Trypanosoma brucei heat shock protein 70 (Tb927.11.11330) [Tb927.11.11330:mRNA-p1]

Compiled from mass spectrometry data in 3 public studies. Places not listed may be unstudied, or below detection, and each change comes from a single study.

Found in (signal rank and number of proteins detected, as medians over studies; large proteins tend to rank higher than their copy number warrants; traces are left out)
- bloodstream form  rank 6 of 3900 (1 study)

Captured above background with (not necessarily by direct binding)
- PABP1-TurboID pull-down vs untagged wild-type control — streptavidin pull-downs of biotinylated proteins from Trypanosoma brucei bloodstream-form cells — 46× (n=3)
- CMGC kinase-TurboID vs parental cells without TurboID — streptavidin pull-downs from procyclic Trypanosoma brucei cells — quantified only in CMGC kinase bait (n=3)